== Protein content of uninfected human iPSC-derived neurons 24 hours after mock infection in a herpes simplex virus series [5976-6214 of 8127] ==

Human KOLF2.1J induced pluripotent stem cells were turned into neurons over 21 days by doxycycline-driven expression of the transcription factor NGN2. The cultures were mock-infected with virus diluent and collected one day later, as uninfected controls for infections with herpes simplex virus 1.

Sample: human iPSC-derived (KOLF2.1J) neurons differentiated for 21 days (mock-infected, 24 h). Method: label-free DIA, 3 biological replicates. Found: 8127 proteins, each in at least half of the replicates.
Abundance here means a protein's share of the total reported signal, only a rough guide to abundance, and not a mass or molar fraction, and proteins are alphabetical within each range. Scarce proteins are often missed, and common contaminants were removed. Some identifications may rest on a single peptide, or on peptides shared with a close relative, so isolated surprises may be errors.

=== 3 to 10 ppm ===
symbol,protein id
AATF,Q9NY61
ABCB1,P08183
ACAD10,Q6JQN1
ACTMAP,Q5BKX5
ADCY7,P51828
AK6,Q9Y3D8
AKAP13,Q12802
ALPL,P05186
ANGEL2,Q5VTE6
ANKS1B,Q7Z6G8
APTX,Q7Z2E3
ARFRP1,Q13795
ARHGEF1,Q92888
ASPHD1,Q5U4P2
ATF7IP,Q6VMQ6
AVEN,Q9NQS1
B3GLCT,Q6Y288
BBS2,Q9BXC9
BBS9,Q3SYG4
BOD1L1,Q8NFC6
BTD,P43251
C15orf40,Q8WUR7
CAPN10,Q9HC96
CASZ1,Q86V15
CCDC86,Q9H6F5
CCDC88C,Q9P219
CDH6,P55285
CDR2L,Q86X02
CES2,O00748
CHD1L,Q86WJ1
CHN2,P52757
CHST11,Q9NPF2
CLEC3B,P05452
CPQ,Q9Y646
CRLF3,Q8IUI8
CRPPA,A4D126
CSRP2,Q16527
CUTC,Q9NTM9
CYB5D2,Q8WUJ1
DCAF16,Q9NXF7
DENND11,A4D1U4
DEPDC5,O75140
DMD,P11532
DNMBP,Q6XZF7
DNTTIP1,Q9H147
DRAXIN,Q8NBI3
DTNB,O60941
EBF2,Q9HAK2
EEF1AKMT1,Q8WVE0
ELAC1,Q9H777
ELFN2/ELFN1,Q5R3F8
ELP5,Q8TE02
ENTPD4,Q9Y227
EPB41L4A,Q9HCS5
EPG5,Q9HCE0
EPS15,P42566
ERGIC3,Q9Y282
EZH2,Q15910
F11R,Q9Y624
FAM118A,Q9NWS6
FAM177A1,Q8N128
FAM8A1,Q9UBU6
FANCD2,Q9BXW9
FBLN1,P23142
FBXL12,Q9NXK8
FBXO6,Q9NRD1
FCHO2,Q0JRZ9
FCHSD2,O94868
FJX1,Q86VR8
FKBP1B,P68106
FRRS1L,Q9P0K9
GGACT,Q9BVM4
GLT8D1,Q68CQ7
GOLGA1,Q92805
GPATCH1,Q9BRR8
GPN2,Q9H9Y4
GRIA1,P42261
GSE1,Q14687
H6PD,O95479
HELZ,P42694
HGSNAT,Q68CP4
HOMEZ,Q8IX15
HSD11B1L,Q7Z5J1
HUS1,O60921
HYI,Q5T013
IFRD1,O00458
IGSF21,Q96ID5
IGSF9B,Q9UPX0
IMPACT,Q9P2X3
ING4/ING5,Q9UNL4
IQCB1,Q15051
ITGAV,P06756
ITPKC,Q96DU7
KAT2A,Q92830
KCNJ5/KCNJ3,P48544
KCTD15,Q96SI1
KDM2A,Q9Y2K7
KIAA2013,Q8IYS2
KLHL12,Q53G59
L3MBTL3,Q96JM7
LAMA1,P25391
LCMT2,O60294
LINGO2,Q7L985
LIPT2,A6NK58
LRRTM1,Q86UE6
LY6H,O94772
LZTFL1,Q9NQ48
MAD2L1BP,Q15013
MALSU1,Q96EH3
MAN1A2,O60476
MCEE,Q96PE7
MFHAS1,Q9Y4C4
MFSD5,Q6N075
MGME1,Q9BQP7
MIB2,Q96AX9
MIF4GD,A9UHW6
MLLT1,Q03111
MORN4,Q8NDC4
MRFAP1,Q9Y605
MRPS18C,Q9Y3D5
MSL1,Q68DK7
MTO1,Q9Y2Z2
MYL6B,P14649
MYLK,Q15746
NANP,Q8TBE9
NCKAP5L,Q9HCH0
NPDC1,Q9NQX5
NSUN6,Q8TEA1
NUB1,Q9Y5A7
OSTF1,Q92882
OTUD7B,Q6GQQ9
PARD6A,Q9NPB6
PARP16,Q8N5Y8
PAXX,Q9BUH6
PCDH8,O95206
PCDH9,Q9HC56
PCDHA6/PCDHA8,Q9UN73
PCDHB11,Q9Y5F2
PCMTD1,Q96MG8
PDLIM5,Q96HC4
PEAK1,Q9H792
PHAX,Q9H814
PHF21A,Q96BD5
PHF3,Q92576
PIAS3/PIAS2,Q9Y6X2
PIGG,Q5H8A4
PIGQ,Q9BRB3
PIP5K1A,Q99755
PLEKHF1,Q96S99
PLEKHG2,Q9H7P9
PLEKHM2,Q8IWE5
PMS1,P54277
POGK,Q9P215
POLD3,Q15054
POLR3E,Q9NVU0
POM121B/POM121C/POM121,A6NF01
POU2F1,P14859
PPP1R12C,Q9BZL4
PPP2R2C,Q9Y2T4
PPP4R3B,Q5MIZ7
PRMT7,Q9NVM4
PTPN13,Q12923
QPCTL,Q9NXS2
RAB11FIP5,Q9BXF6
RAB28,P51157
RAD17,O75943
RAD9A,Q99638
RHBDD3,Q9Y3P4
RNASEH2C,Q8TDP1
RND3,P61587
RNF220,Q5VTB9
RPL26L1,Q9UNX3
RPP25L,Q8N5L8
RRP7A,Q9Y3A4
RTF2,Q9BY42
RUNDC1,Q96C34
SALL2/SALL3/SALL1,Q9Y467
SAP30,O75446
SCGN,O76038
SCUBE1,Q8IWY4
SCUBE3,Q8IX30
SEC24D,O94855
SELENOO,Q9BVL4
SENP7,Q9BQF6
SETD9,Q8NE22
SGSH,P51688
SHFL,Q9NUL5
SHROOM3/SHROOM2/SHROOM4,Q8TF72
SIM1,P81133
SLC11A2,P49281
SLC25A32,Q9H2D1
SLC30A5,Q8TAD4
SLC37A4,O43826
SLC38A7,Q9NVC3
SMARCD2,Q92925
SMG7,Q92540
SNRK,Q9NRH2
SPATS2L,Q9NUQ6
SPECC1,Q5M775
SRSF8,Q9BRL6
STAT2,P52630
STX6,O43752
SYK,P43405
SYPL1,Q16563
SYS1,Q8N2H4
TAB3,Q8N5C8
TACC1,O75410
TASOR2,Q5VWN6
TBC1D9,Q6ZT07
TDRD7,Q8NHU6
TEAD1/TEAD2/TEAD4/…,P28347
TGS1,Q96RS0
TM2D1,Q9BX74
TMEM192,Q8IY95
TMEM50A,O95807
TMOD3,Q9NYL9
TOP3B,O95985
TOR3A,Q9H497
TPGS2,Q68CL5
TRIM27,P14373
TRPC4/TRPC5,Q9UBN4
TRPM4,Q8TD43
TTC21B,Q7Z4L5
TWNK,Q96RR1
TXNL4B,Q9NX01
UBL7,Q96S82
USB1,Q9BQ65
USP25,Q9UHP3
VPS37A,Q8NEZ2
WAC,Q9BTA9
WDR59,Q6PJI9
WDR89,Q96FK6
WRAP53,Q9BUR4
XRCC4,Q13426
ZFX/ZFY,P17010
ZMYND11,Q15326
ZNF136/ZNF433/ZNF778/…,P52737
ZNF324/ZNF324B,O75467
ZRANB3,Q5FWF4